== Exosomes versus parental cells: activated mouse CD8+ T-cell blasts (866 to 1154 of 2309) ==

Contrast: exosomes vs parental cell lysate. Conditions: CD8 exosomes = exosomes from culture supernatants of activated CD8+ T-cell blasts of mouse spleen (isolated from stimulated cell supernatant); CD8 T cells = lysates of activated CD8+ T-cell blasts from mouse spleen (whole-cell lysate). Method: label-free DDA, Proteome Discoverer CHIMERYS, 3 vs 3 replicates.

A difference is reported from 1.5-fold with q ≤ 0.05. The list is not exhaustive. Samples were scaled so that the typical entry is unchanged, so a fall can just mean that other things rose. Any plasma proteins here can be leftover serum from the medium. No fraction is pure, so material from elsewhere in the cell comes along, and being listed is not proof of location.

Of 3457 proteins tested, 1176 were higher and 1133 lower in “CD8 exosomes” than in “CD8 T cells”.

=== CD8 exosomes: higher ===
Gene	Accession	Fold change	q
Chmp3	Q9CQ10	13×	5e-06
Gnas	Q6R0H7	13×	5e-08
Rab35	Q6PHN9	13×	9e-06
Myo1g	Q5SUA5	13×	2e-08
Kat2a	Q9JHD2	13×	6e-05
Faah	O08914	12×	2e-05
Dstn	Q9R0P5	12×	3e-05
H2-D1	P01899	12×	5e-08
Pttg1ip	Q8R143	12×	2e-06
Ldb1	P70662	12×	0.001
Lilrb4a	Q64281	12×	2e-06
Arf6	P62331	12×	2e-08
Cd5	P13379	12×	1e-07
Pdcd1	Q02242	12×	0.0003
Stxbp2	Q64324	12×	2e-07
Ccm2	Q8K2Y9	12×	0.003
Mrps18b	Q99N84	12×	3e-05
Slc38a2	Q8CFE6	12×	9e-07
Panx1	Q9JIP4	12×	0.0002
Slc12a4	Q9JIS8	12×	0.0001
Cmtm7	Q9ESD6	12×	8e-06
Gsdmd	Q9D8T2	12×	9e-07
Ccny	Q8BGU5	11×	4e-06
Racgap1	Q9WVM1	11×	7e-06
Retreg2	Q6NS82	11×	0.0005
Gatad2b	Q8VHR5	11×	7e-07
Pi4ka	E9Q3L2	11×	1e-05
Cpne1	Q8C166	11×	5e-08
Cyfip1	Q7TMB8	11×	0.002
Pdcd6	P12815	11×	5e-07
Tnfsf4	P43488	11×	0.0002
Atp10a	O54827	11×	0.004
Wasf2	Q8BH43	11×	6e-07
H2-Q8	P14430	11×	2e-07
Tmem87a	Q8BXN9	11×	0.0005
Dock10	Q8BZN6	11×	2e-08
Dennd1b	Q3U1T9	11×	8e-05
Sec11a	Q9R0P6	11×	4e-08
Fam3c	Q91VU0	11×	2e-05
Prrc2a	Q7TSC1	11×	3e-06
Serpine2	Q07235	10×	5e-06
Mitd1	Q8VDV8	10×	5e-05
S100a10	P08207	10×	0.0007
Riok1	Q922Q2	10×	9e-05
Btbd1	P58544	10×	0.03
Myo1c	Q9WTI7	10×	3e-06
Kpna3	O35344	10×	6e-07
Ogn	Q62000	10×	7e-06
Plp2	Q9R1Q7	10×	4e-06
Mapre2	Q8R001	10×	0.0001
Rab8a	P55258	10×	2e-06
Espl1	P60330	10×	4e-05
Vta1	Q9CR26	9.9×	2e-05
Dsp	E9Q557	9.9×	9e-05
Cdc42	P60766	9.7×	2e-07
Dcun1d3	Q8K0V2	9.7×	0.001
Exoc3	Q6KAR6	9.7×	0.0001
Rnf149	Q3U2C5	9.6×	2e-05
Rasa3	Q60790	9.5×	9e-07
Vamp3	P63024	9.4×	5e-05
Plxnb2	B2RXS4	9.4×	5e-05
Npc1	O35604	9.4×	8e-05
Vamp2	P63044	9.2×	4e-06
Tbc1d8b	A3KGB4	9.1×	0.0002
Nptn	P97300	9×	1e-05
Lag3	Q61790	9×	4e-06
Erbin	Q80TH2	9×	5e-06
Lgals9	O08573	8.9×	3e-05
Sbf1	Q6ZPE2	8.8×	0.0006
Cblb	Q3TTA7	8.8×	2e-06
Thoc5	Q8BKT7	8.7×	2e-05
Dicer1	Q8R418	8.7×	2e-05
Rhoh	Q9D3G9	8.7×	4e-05
Atp11b	Q6DFW5	8.6×	3e-06
Rab10	P61027	8.6×	4e-08
Naa40	Q8VE10	8.6×	2e-05
Pals2	Q9JLB0	8.6×	4e-06
Copg1	Q9QZE5	8.5×	5e-08
Csnk1g3	Q8C4X2	8.5×	7e-05
Tmc8	Q7TN58	8.5×	0.008
Ptgfrn	Q9WV91	8.5×	0.02
Rbm5	Q91YE7	8.5×	0.0002
Rheb	Q921J2	8.4×	2e-06
Rab5a	Q9CQD1	8.4×	1e-05
Scamp3	O35609	8.3×	7e-06
Pdcd4	Q61823	8.3×	0.0003
Exosc8	Q9D753	8.2×	4e-05
Cd274	Q9EP73	8.2×	0.0001
Stx6	Q9JKK1	8.2×	0.0002
Tbc1d10b	Q8BHL3	8.2×	0.0004
Vps37c	Q8R105	8.2×	3e-05
Rab21	P35282	8.2×	1e-06
Stub1	Q9WUD1	8.1×	2e-05
Anxa2	P07356	8.1×	2e-08
Anxa5	P48036	8×	2e-06
Ece1	Q4PZA2	7.9×	0.0003
Mvp	Q9EQK5	7.9×	5e-07
Myo1e	E9Q634	7.8×	0.0006
Iigp1	Q9QZ85	7.8×	2e-06
Clic1	Q9Z1Q5	7.7×	2e-08
Eml2	Q7TNG5	7.7×	5e-06
Cep55	Q8BT07	7.7×	7e-06
Chmp6	P0C0A3	7.7×	0.0002
Il1rap	Q61730	7.6×	5e-05
Vat1	Q62465	7.6×	2e-05
Taok1	Q5F2E8	7.5×	0.002
Vps4a	Q8VEJ9	7.4×	2e-05
Cd160	O88875	7.4×	0.0001
Rhog	P84096	7.4×	5e-08
Rac1	P63001	7.4×	2e-07
Slc39a6	Q8C145	7.4×	0.0001
Gzma	P11032	7.3×	1e-07
Cd244	Q07763	7.3×	9e-05
Vapb	Q9QY76	7.3×	3e-07
Lnpep	Q8C129	7.3×	9e-08
Scarb1	Q61009	7.2×	0.0004
Trappc3	O55013	7.2×	0.002
Rhot1	Q8BG51	7.2×	0.003
Kras	P32883	7.2×	0.0004
Smarcad1	Q04692	7.2×	0.0008
Gimap3	Q99MI6	7.2×	0.0003
Lin7c	O88952	7.2×	8e-06
Card11	Q8CIS0	7.2×	0.0003
Ptpn11	P35235	7.2×	2e-05
Tnf	P06804	7.1×	0.0004
Ptpn22	P29352	7.1×	2e-05
Tm9sf4	Q8BH24	7.1×	3e-05
Il3ra	P26952	7×	0.0002
Pstpip1	P97814	7×	3e-07
Bub1b	Q9Z1S0	7×	8e-06
Gbp5	Q8CFB4	7×	0.0004
Rab5c	P35278	6.9×	3e-07
Nf1	Q04690	6.9×	0.0001
Acsl4	Q9QUJ7	6.8×	2e-07
Trappc6b	Q9D289	6.8×	8e-05
Atp1b1	P14094	6.8×	0.0007
Tgfbr2	Q62312	6.8×	0.002
Pef1	Q8BFY6	6.8×	4e-06
Arhgef7	Q9ES28	6.7×	0.007
Taf6	Q62311	6.7×	0.001
Ap1s1	P61967	6.6×	0.0001
Sh2d3c	Q9QZS8	6.6×	1e-05
Igf2r	Q07113	6.6×	6e-07
Plcg2	Q8CIH5	6.5×	0.0001
Dhrs4	Q99LB2	6.5×	7e-06

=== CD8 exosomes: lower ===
Gene	Accession	Fold change	q
Hnrnpk	P61979	4.2×	3e-07
Sf3a1	Q8K4Z5	4.2×	2e-05
Hsdl2	Q2TPA8	4.1×	0.01
Git2	Q9JLQ2	4.1×	0.001
Khsrp	Q3U0V1	4.1×	9e-07
Rbbp5	Q8BX09	4.1×	0.02
Unc119	Q9Z2R6	4.1×	0.0008
Emd	O08579	4.1×	0.0002
Mtrex	Q9CZU3	4.1×	3e-05
Ipo8	Q7TMY7	4.1×	0.0006
Ptpn1	P35821	4.1×	1e-05
Trap1	Q9CQN1	4.1×	3e-06
Tomm20	Q9DCC8	4×	0.0002
Ndufa10	Q99LC3	4×	0.0004
Nomo1	Q6GQT9	4×	7e-05
Slc25a5	P51881	4×	9e-05
Lrrk1	Q3UHC2	4×	0.002
Metap1	Q8BP48	4×	0.0007
Ndufv1	Q91YT0	4×	0.0008
Fkbp2	P45878	4×	0.0002
Anp32b	Q9EST5	4×	3e-06
Cyc1	Q9D0M3	4×	0.0009
Hk2	O08528	4×	6e-06
Sf3a3	Q9D554	4×	2e-05
Ddx5	Q61656	4×	1e-07
Rsl1d1	Q8BVY0	4×	9e-06
Rpl37a	P61514	4×	0.0007
Nmral1	Q8K2T1	3.9×	0.002
Wdr43	Q6ZQL4	3.9×	2e-05
Ints1	Q6P4S8	3.9×	0.004
Macf1	Q9QXZ0	3.9×	0.0001
Sae1	Q9R1T2	3.9×	8e-06
Tecr	Q9CY27	3.9×	4e-05
Ddx18	Q8K363	3.9×	4e-06
Safb	D3YXK2	3.9×	0.0001
Wdr75	Q3U821	3.9×	5e-05
Fubp1	Q91WJ8	3.9×	8e-06
Cyb5b	Q9CQX2	3.9×	0.0003
Smg8	Q8VE18	3.9×	3e-05
Slc25a1	Q8JZU2	3.9×	0.004
Rrp8	Q9DB85	3.9×	0.004
Tcerg1	Q8CGF7	3.8×	1e-05
Smc4	Q8CG47	3.8×	0.0003
Arhgef6	Q8K4I3	3.8×	9e-05
Ankrd44	B2RXR6	3.8×	1e-05
Timeless	Q9R1X4	3.8×	0.0002
Dctn3	Q9Z0Y1	3.8×	0.0003
Ddx52	Q8K301	3.8×	0.01
Rpa2	Q62193	3.8×	0.01
Spcs3	Q6ZWQ7	3.8×	4e-05
Rel	P15307	3.8×	0.001
Hnrnph1	O35737	3.8×	2e-07
Set	Q9EQU5	3.8×	2e-06
Rplp1	P47955	3.8×	3e-05
Ewsr1	Q61545	3.8×	0.0004
Sf3b4	Q8QZY9	3.8×	0.0007
Nfatc2	Q60591	3.8×	0.0002
Krit1	Q6S5J6	3.8×	0.005
Mat2b	Q99LB6	3.7×	0.008
Nudcd2	Q9CQ48	3.7×	0.001
Stmn1	P54227	3.7×	0.002
Acsl5	Q8JZR0	3.7×	0.0002
Prkcsh	O08795	3.7×	0.0008
Prpf3	Q922U1	3.7×	8e-05
Srrm2	Q8BTI8	3.7×	0.002
Nxn	P97346	3.7×	0.002
Nup85	Q8R480	3.7×	0.0008
Ddx17	Q501J6	3.7×	0.0004
Btf3	Q64152	3.7×	0.0001
Exosc5	Q9CRA8	3.7×	3e-05
Dnmt1	P13864	3.7×	6e-06
Mcm5	P49718	3.7×	3e-07
Mbd2	Q9Z2E1	3.7×	0.004
Manf	Q9CXI5	3.7×	5e-05
Itgb1bp1	O35671	3.7×	0.0006
Ddx20	Q9JJY4	3.6×	0.003
Puf60	Q3UEB3	3.6×	4e-05
Hnrnpll	Q921F4	3.6×	0.008
Stag2	O35638	3.6×	0.0003
Nol6	Q8R5K4	3.6×	0.0001
Usp10	P52479	3.6×	0.0003
Eif2b4	Q61749	3.6×	0.0005
Sec61b	Q9CQS8	3.6×	0.001
Trmt5	Q9D0C4	3.6×	0.0002
Aco2	Q99KI0	3.6×	1e-06
Fkbp3	Q62446	3.6×	0.008
Nemf	Q8CCP0	3.6×	0.01
Eef1b	O70251	3.6×	8e-07
Dazap1	Q9JII5	3.6×	0.0003
Krr1	Q8BGA5	3.6×	0.0001
Mcm2	P97310	3.5×	4e-05
Wapl	Q65Z40	3.5×	0.001
Rps12	P63323	3.5×	8e-07
Aifm1	Q9Z0X1	3.5×	6e-05
Samm50	Q8BGH2	3.5×	0.0002
Gabpa	Q00422	3.5×	0.0002
Rbmxl1	Q91VM5	3.5×	0.003
Ecpas	Q6PDI5	3.5×	0.0002
Crmp1	P97427	3.5×	0.01
Emc3	Q99KI3	3.5×	0.002
Ccar1	Q8CH18	3.5×	0.006
Pbrm1	Q8BSQ9	3.5×	0.006
Dnm1l	Q8K1M6	3.5×	0.004
Mta3	Q924K8	3.5×	0.04
Tap1	P21958	3.4×	3e-05
Cdc16	Q8R349	3.4×	0.002
Sdad1	Q80UZ2	3.4×	0.001
Nedd1	P33215	3.4×	0.002
Rcc1	Q8VE37	3.4×	0.0002
Pgm2	Q7TSV4	3.4×	0.02
Acat1	Q8QZT1	3.4×	0.0003
Hp1bp3	Q3TEA8	3.4×	2e-05
Pin1	Q9QUR7	3.4×	0.001
Yme1l1	O88967	3.4×	0.002
Mcm4	P49717	3.4×	3e-06
Magoh	P61327	3.4×	4e-05
Plekha2	Q9ERS5	3.4×	0.002
Sec61a1	P61620	3.4×	0.0001
Tbl3	Q8C4J7	3.4×	2e-05
Pus7	Q91VU7	3.4×	0.0002
Suclg2	Q9Z2I8	3.4×	5e-05
Nop58	Q6DFW4	3.3×	6e-06
Ak2	Q9WTP6	3.3×	0.0003
Tomm40	Q9QYA2	3.3×	0.0002
Prkab1	Q9R078	3.3×	0.0004
Ccar2	Q8VDP4	3.3×	0.0002
Hnrnpm	Q9D0E1	3.3×	2e-07
Elob	P62869	3.3×	1e-05
Sumo2	P61957	3.3×	0.0007
Smarcc1	P97496	3.3×	3e-05
Nbeal2	Q6ZQA0	3.3×	0.007
Foxp1	P58462	3.3×	0.001
Nip7	Q9CXK8	3.3×	0.0006
Sdf2l1	Q9ESP1	3.3×	0.005
Got2	P05202	3.3×	2e-06
Sec22b	O08547	3.3×	0.0005
Hnrnpf	Q9Z2X1	3.3×	9e-07
Rpp30	O88796	3.3×	0.001
Vdac2	Q60930	3.3×	8e-06
Nup214	Q80U93	3.3×	0.001
Chm	Q9QXG2	3.3×	0.01
Mak16	Q8BGS0	3.2×	0.0007
Agfg1	Q8K2K6	3.2×	0.0005
Kpna2	P52293	3.2×	7e-06